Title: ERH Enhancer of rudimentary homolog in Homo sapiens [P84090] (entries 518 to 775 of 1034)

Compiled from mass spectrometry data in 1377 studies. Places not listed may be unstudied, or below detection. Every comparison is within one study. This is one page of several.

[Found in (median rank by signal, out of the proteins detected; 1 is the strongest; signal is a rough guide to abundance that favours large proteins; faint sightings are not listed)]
gastric tumor tissue immune cells; no. 610 of 1600 (1 study)
skeletal muscle myotubes; no. 890 of 3400 (2 studies, 430 to 1300)
epiretinal membrane; no. 520 of 1200 (1 study)
hepatic stellate cells; no. 1200 of 6400 (1 study)
THP-1 macrophages; no. 970 of 4000 (10 studies, middle half 770 to 1200)
LPS141 cells; no. 1200 of 6600 (1 study)
trophoblast stem cells; no. 1100 of 5200 (2 studies, 1000 to 1200)
testis; no. 1200 of 5700 (1 study)
bronchial epithelial cells; no. 940 of 3700 (3 studies, 590 to 1700)
Calu-3 cells (Homo sapiens with Severe acute respiratory syndrome coronavirus 2); no. 1300 of 7400 (4 studies, 800 to 2500)
air-liquid interface bronchial epithelial cultures (Homo sapiens with Rhinovirus C); no. 680 of 1900 (1 study)
KM12 cells; no. 1200 of 5500 (2 studies, 690 to 1600)
hepatic progenitor cells; no. 910 of 3400 (1 study)
placental villi (Homo sapiens with Zika virus); no. 890 of 3200 (1 study)
cancer-associated fibroblasts; no. 1300 of 6700 (2 studies, 800 to 1800)
epithelium overlying fibroblastic foci; no. 790 of 2500 (1 study)
glioma stem cells; no. 1300 of 7000 (3 studies, 350 to 1700)
luminal progenitor cells; no. 1200 of 5800 (1 study)
pancreatic tumor epithelium; no. 900 of 3200 (1 study)
fibroblastic foci; no. 710 of 2000 (2 studies, 570 to 860)
ERα-CALUX cells; no. 1100 of 4700 (1 study)
acute myeloid leukemia cells; no. 1100 of 4300 (1 study)
distal colon; no. 640 of 1600 (1 study)
QH cells; no. 960 of 3500 (1 study)
esophagus; no. 1100 of 4600 (4 studies, 180 to 1500)
urinary bladder; no. 1100 of 4600 (1 study)
NCI-H2030 cells; no. 1300 of 5600 (2 studies, 810 to 1700)
chorionic villus; no. 440 of 680 (1 study)
kidney tubular epithelial cells; no. 1600 of 9200 (1 study)
visceral adipose tissue; no. 670 of 1600 (1 study)
A549-hACE2 cells; no. 1400 of 6700 (1 study)
colon mucosa; no. 1000 of 3700 (4 studies, 700 to 1300)
GSC456 glioblastoma stem cells; no. 1400 of 7000 (1 study)
exocrine pancreas; no. 1300 of 5800 (2 studies, 840 to 1700)
iPSC-derived retinal pigment epithelium; no. 1500 of 7600 (1 study)
midbrain organoids; no. 840 of 2500 (1 study)
SeAx cells; no. 1000 of 3500 (1 study)
OKF6/TERT1 cells; no. 1100 of 4100 (1 study)
liver metastasis; no. 1400 of 7000 (1 study)
low-density neutrophils; no. 980 of 3200 (1 study)
SGBS preadipocytes; no. 880 of 2600 (1 study)
451Lu cells; no. 1100 of 4000 (1 study)
ocular surface; no. 690 of 1600 (1 study)
3D intestinal model (Homo sapiens with Entamoeba histolytica); no. 610 of 1200 (1 study)
pancreatic neuroendocrine neoplasm; no. 1400 of 7000 (1 study)
myoblasts; no. 900 of 2700 (2 studies, 660 to 1100)
colorectal tumor; no. 1100 of 4000 (5 studies, 610 to 2200)
aortic valve; no. 1100 of 3800 (1 study)
bone marrow mesenchymal stromal cells; no. 1200 of 4800 (2 studies, 730 to 1700)
right atrial appendage; no. 1100 of 3900 (1 study)
iPSC-derived neural cells; no. 1600 of 8300 (1 study)
paraganglioma; no. 1000 of 3500 (1 study)
Huh1 cells; no. 1300 of 5900 (2 studies, 500 to 2200)
HCT-15 cells; no. 1400 of 5900 (2 studies, 400 to 2300)
A549 cells (Homo sapiens with Simian adenovirus Y25 with Severe acute respiratory syndrome coronavirus 2); no. 1400 of 6400 (1 study)
coronary artery endothelial cells; no. 1100 of 3900 (2 studies, 830 to 1400)
endothelial cells; no. 1200 of 4300 (1 study)
proximal colon; no. 700 of 1600 (1 study)
macrophages; no. 1100 of 3900 (1 study)
epidermis; no. 820 of 2100 (4 studies, 530 to 1400)
MCF7 and T47D cells; no. 1600 of 7400 (1 study)
endometrial stromal cells; no. 650 of 1300 (1 study)
NCI-H23 cells; no. 1300 of 5400 (2 studies, 1200 to 1500)
A549-hACE2 cells (Homo sapiens with Severe acute respiratory syndrome coronavirus 2); no. 1500 of 6700 (1 study)
meningioma; no. 600 of 1100 (1 study)
HFFF-TERT fibroblasts (Homo sapiens with Human betaherpesvirus 5); no. 1500 of 7000 (2 studies, 1100 to 2000)
urothelial tumoroids; no. 1100 of 3800 (1 study)
mesenchymal stem cells; no. 1300 of 5100 (4 studies, 610 to 1600)
iPS cells; no. 1100 of 3400 (5 studies, 440 to 1200)
CHLA-266 cells; no. 970 of 2700 (1 study)
hepatocyte spheroids; no. 1100 of 3200 (3 studies, 680 to 1900)
intermediate monocytes; no. 1200 of 4100 (1 study)
T2 cells; no. 1300 of 4700 (1 study)
coronary artery smooth muscle cells; no. 1100 of 3600 (2 studies)
IMR-90 cells; no. 1600 of 7500 (1 study)
breast; no. 1200 of 4200 (4 studies, 1100 to 2000)
ovarian carcinoma; no. 1300 of 4400 (1 study)
HCC38 cells; no. 590 of 960 (1 study)
SF188 cells; no. 1000 of 2800 (1 study)
HepaRG cells; no. 900 of 2200 (3 studies, 860 to 1100)
Huh7 cells (Homo sapiens with MERS coronavirus); no. 1600 of 6900 (1 study)
dermal lymphatic endothelial cells; no. 1300 of 4600 (1 study)
fibroblasts (Homo sapiens with human cytomegalovirus); no. 1600 of 6600 (1 study)
ARPE-19 cells; no. 1600 of 6600 (2 studies, 1200 to 1900)
stratum corneum; no. 1200 of 3500 (1 study)
skin; no. 1100 of 3000 (9 studies, middle half 850 to 1100)
lung microvascular endothelial cells; no. 1300 of 4600 (1 study)
MUTZ-3 cells; no. 1300 of 4200 (1 study)
stem cell-derived cardiomyocyte aggregates; no. 1200 of 4000 (1 study)
SK-MEL-2 cells; no. 1600 of 6600 (1 study)
adipose tissue mast cells; no. 1100 of 3000 (1 study)
ReN-derived astrocytes; no. 960 of 2300 (1 study)
terminal ileum; no. 780 of 1500 (1 study)
GP2d cells; no. 1600 of 6200 (1 study)
nasal secretions; no. 750 of 1400 (1 study)
HD-MB03 cells; no. 1300 of 4300 (2 studies, 240 to 2400)
92-1 cells; no. 1100 of 2900 (1 study)
fibroblasts; no. 1500 of 5700 (6 studies, 180 to 3000)
left ventricle; no. 1400 of 5000 (5 studies, 1000 to 1900)
trophectoderm stem cells; no. 1100 of 3000 (1 study)
BxPC-3 cells; no. 1200 of 3300 (3 studies, 360 to 1300)
pancreas; no. 1200 of 3600 (6 studies, 360 to 3700)
HFFF-TERT fibroblasts (Homo sapiens with Vaccinia virus); no. 1700 of 6900 (2 studies, 1700 to 1800)
cortical organoids; no. 1300 of 4100 (4 studies, 210 to 1700)
RMG-1 cells; no. 1100 of 2500 (1 study)
DU145 cells; no. 1600 of 6200 (2 studies, 950 to 2300)
HFFF-TERT fibroblasts; no. 1800 of 6900 (2 studies, 1700 to 1800)
epidermal keratinocytes; no. 1100 of 2600 (2 studies, 790 to 1400)
cervical squamous cell carcinoma cells; no. 1700 of 6300 (1 study)
astrocytes (Homo sapiens with Severe acute respiratory syndrome coronavirus 2); no. 1600 of 5600 (1 study)
Ewing sarcoma xenograft tumors (Homo sapiens with Mus musculus); no. 1600 of 5600 (1 study)
left ventricle myocardium; no. 1100 of 2800 (1 study)
cerebellum; no. 1300 of 3700 (5 studies, 450 to 2100)
left atrial appendage; no. 1000 of 2200 (1 study)
HBLAK cells; no. 1100 of 2400 (1 study)
tumor; no. 1700 of 6200 (1 study)
hepatocytes; no. 1300 of 3500 (7 studies, 670 to 1500)
iPSC-derived microglia; no. 1500 of 4800 (4 studies, 700 to 3400)
saliva; no. 700 of 1000 (2 studies, 620 to 770)
amnion; no. 990 of 2100 (1 study)
kidney; no. 1200 of 3100 (6 studies, 520 to 2300)
HFFF2 cells (Homo sapiens with Human betaherpesvirus 5); no. 1800 of 6800 (1 study)
NUGC cells; no. 1000 of 2200 (1 study)
metastatic pancreatic ductal adenocarcinoma tumor; no. 1800 of 7000 (1 study)
MNT-1 cells; no. 1700 of 5800 (2 studies, 1000 to 2300)
ileum; no. 1300 of 3500 (1 study)
HFE cells; no. 900 of 1700 (1 study)
Mast97 cells; no. 2100 of 8700 (1 study)
colon submucosa/wall; no. 1200 of 3000 (1 study)
kidney cortex; no. 1500 of 4600 (2 studies, 1300 to 1800)
cerebral cortex; no. 1500 of 4600 (6 studies, 90 to 4600)
alveoli; no. 840 of 1400 (1 study)
PANC-1 and stellate cell co-culture; no. 1100 of 2200 (1 study)
microglia; no. 1900 of 7200 (1 study)
BPH1 cells; no. 900 of 1600 (1 study)
CD8+ CAR-T cells; no. 1800 of 6400 (1 study)
brain microvascular endothelial cells; no. 1600 of 4900 (5 studies, 230 to 1900)
OECM-1 cells; no. 1900 of 6700 (1 study)
brown adipocytes; no. 1300 of 3100 (1 study)
UPMD2 cells; no. 1300 of 3200 (1 study)
THP-1 macrophages (Homo sapiens with Vaccinia virus); no. 2000 of 7200 (1 study)
HFFF2 cells; no. 1900 of 6700 (1 study)
liver spheroids; no. 1800 of 5900 (1 study)
Huh7 cells (Homo sapiens with SARS coronavirus); no. 1900 of 6500 (1 study)
HCA2 fibroblasts; no. 1000 of 2000 (1 study)
kidney tubules; no. 1700 of 5000 (1 study)
breast tumor; no. 1300 of 3200 (5 studies, 500 to 2100)
pericytes (Homo sapiens with Severe acute respiratory syndrome coronavirus 2); no. 1900 of 6500 (1 study)
MKN cells; no. 1100 of 2200 (1 study)
HEK293A cells; no. 1600 of 4400 (1 study)
liver; no. 1600 of 4800 (17 studies, middle half 1100 to 1800)
craniopharyngioma; no. 1400 of 3600 (1 study)
Hs 578T cells; no. 1800 of 5600 (2 studies, 560 to 3000)
astrocytes (Homo sapiens with Human immunodeficiency virus 1 with Severe acute respiratory syndrome coronavirus 2); no. 1800 of 5600 (1 study)
AML cells; no. 1800 of 5800 (4 studies, 74 to 2700)
glioblastoma tumor; no. 1300 of 3100 (1 study)
gingival fibroblasts (Homo sapiens with Human alphaherpesvirus 1); no. 1700 of 5200 (1 study)
amygdala; no. 990 of 1700 (1 study)
placenta; no. 1100 of 2100 (2 studies, 580 to 1600)
JSQ-3 cells; no. 1400 of 3300 (1 study)
gastric tumor tissue; no. 930 of 1500 (1 study)
right atrium; no. 1800 of 5200 (2 studies)
LN-229 cells; no. 1300 of 2900 (1 study)
chronic lymphocytic leukemia cells; no. 1500 of 3800 (3 studies, 580 to 1800)
heart; no. 1600 of 4200 (3 studies, 390 to 2300)
dermal interstitial fluid; no. 870 of 1300 (1 study)
premotor cortex; no. 1500 of 3700 (1 study)
myospheres; no. 1200 of 2500 (1 study)
bronchial epithelial cells (Homo sapiens with Severe acute respiratory syndrome-related coronavirus); no. 1800 of 5400 (1 study)
MAST109 cells; no. 2300 of 8700 (1 study)
bronchial epithelial cells (Homo sapiens with Severe acute respiratory syndrome coronavirus 2); no. 1800 of 5400 (1 study)
glomerulus; no. 1100 of 1900 (3 studies, 940 to 2500)
prostate tumor xenograft; no. 950 of 1500 (1 study)
pericytes (Homo sapiens with Human immunodeficiency virus 1 with Severe acute respiratory syndrome coronavirus 2); no. 2000 of 6500 (1 study)
stem cell-derived cerebral organoids; no. 1800 of 5600 (1 study)
gingiva; no. 950 of 1400 (1 study)
KCNR cells; no. 2300 of 8700 (1 study)
lymph node perfusate; no. 960 of 1500 (1 study)
EGI-1 cells; no. 1900 of 5800 (1 study)
cardiac fibroblasts; no. 1600 of 3900 (1 study)
anterior lens capsule; no. 1900 of 5500 (1 study)
blood neutrophils; no. 1600 of 3800 (9 studies, middle half 1400 to 1800)
organotypic epidermis; no. 2100 of 6700 (1 study)
pancreatic islets; no. 1800 of 4700 (3 studies, 930 to 2000)
ovarian clear cell carcinoma cells; no. 2000 of 6100 (1 study)
dermal microvascular endothelial cells; no. 2100 of 6700 (2 studies, 690 to 3600)
olfactory mucosa; no. 1500 of 3300 (1 study)
A673 cells; no. 2000 of 5900 (2 studies, 1700 to 2300)
left atrium; no. 1900 of 5300 (1 study)
substantia nigra; no. 1900 of 5200 (1 study)
MCF7-TR cells; no. 1500 of 3100 (1 study)
valve interstitial cells; no. 2300 of 7600 (1 study)
bronchoalveolar lavage fluid; no. 1200 of 2000 (1 study)
RERF-LC-KJ cells; no. 1500 of 3300 (1 study)
iPSC-derived podocytes; no. 1600 of 3400 (1 study)
LX-2 cells; no. 2300 of 7300 (2 studies, 650 to 3900)
bone marrow plasma cells; no. 1900 of 4900 (2 studies, 370 to 3400)
frontal cortex; no. 1600 of 3300 (3 studies, 860 to 2100)
SCaBER cells; no. 2000 of 5400 (1 study)
Tig120 fibroblasts; no. 1600 of 3500 (1 study)
AML blasts; no. 2100 of 5800 (2 studies, 310 to 3900)
ABC-1 cells; no. 1600 of 3300 (1 study)
OCI-Ly1 cells; no. 2500 of 7900 (1 study)
skeletal muscle; no. 1500 of 3000 (5 studies, 1200 to 1900)
adipocytes; no. 1700 of 3700 (2 studies)
mitral valve; no. 1500 of 3000 (1 study)
fibroblasts (Homo sapiens with Human betaherpesvirus 5); no. 2300 of 6900 (1 study)
peripheral blood mononuclear cells; no. 2200 of 6100 (4 studies, 200 to 3300)
myocardium; no. 1500 of 2800 (1 study)
astrocytes; no. 2000 of 4800 (2 studies, 1900 to 2100)
podocytes; no. 1400 of 2400 (1 study)
brain; no. 2100 of 5100 (3 studies, 1300 to 2300)
cartilage chondrocytes; no. 1600 of 3100 (1 study)
heart left ventricle; no. 2400 of 6800 (2 studies, 1800 to 3100)
intestinal epithelial cell monolayers; no. 2200 of 5500 (1 study)
seminal vesicle; no. 1300 of 1800 (1 study)
intestinal organoid monolayers (Homo sapiens with microbial community); no. 2300 of 6300 (1 study)
VL-17A cells; no. 2300 of 6100 (1 study)
dorsolateral prefrontal cortex; no. 1600 of 2800 (1 study)
SQ20B cells; no. 1700 of 3200 (1 study)
UPMM3 cells; no. 1700 of 3200 (1 study)
SCC61 cells; no. 1700 of 3300 (1 study)
skeletal muscle fibers; no. 1400 of 2100 (2 studies, 1200 to 1600)
NCI-H292 cells; no. 1400 of 2000 (1 study)
trophectoderm-like cells; no. 2800 of 8600 (1 study)
cancer cell lines; no. 2600 of 6900 (2 studies, 1400 to 3800)
lymphoblastoid cells; no. 1900 of 3600 (2 studies, 1200 to 2500)
choroid plexus organoids; no. 2500 of 6300 (1 study)
hippocampus; no. 2000 of 4100 (3 studies, 1200 to 2400)
SW1990 cells; no. 2600 of 7000 (1 study)
pericytes; no. 2500 of 6500 (1 study)
NCI-H1568 cells; no. 2700 of 7200 (1 study)
Ishikawa cells; no. 2300 of 5400 (2 studies, 1400 to 3300)
patient-derived tumoroids; no. 2600 of 6600 (1 study)
iPSC-derived macrophages; no. 2000 of 3700 (3 studies, 1600 to 2000)
interventricular septum; no. 2400 of 5400 (1 study)
iPSC-derived astrocytes; no. 2600 of 6800 (4 studies, 1000 to 4700)
KM12SM cells; no. 2600 of 6700 (1 study)
olfactory bulb; no. 1700 of 2700 (1 study)
infrarenal aorta; no. 1600 of 2300 (1 study)
MEL202 R625G-DEG cells; no. 2900 of 7900 (1 study)
ACH-3P cells; no. 1700 of 2600 (1 study)
Patu-T cells; no. 1700 of 2800 (1 study)
primary hepatocytes; no. 2400 of 5400 (2 studies, 1800 to 3100)
imBMEP-A cells; no. 2000 of 3500 (1 study)
VM-Cub-1 cells; no. 1600 of 2400 (1 study)
sonicate fluid; no. 1800 of 2700 (1 study)
prefrontal cortex; no. 3100 of 8500 (1 study)
cultured breast cell line; no. 2800 of 6900 (1 study)
osteosarcoma cells; no. 2900 of 7100 (1 study)
bone marrow mesenchymal stem cells; no. 2500 of 5500 (2 studies, 1600 to 3500)
C-28/I2 cells; no. 2200 of 3800 (1 study)
RC-K8 cells; no. 3100 of 7800 (1 study)
RD cells (Homo sapiens with Enterovirus A71); no. 1800 of 2600 (1 study)
BT-549 cells; no. 2700 of 5900 (4 studies, 740 to 3200)
white matter; no. 2400 of 4700 (2 studies, 1000 to 3800)
temporal cortex; no. 2600 of 5300 (1 study)
prostate cancer organoids; no. 3000 of 7100 (1 study)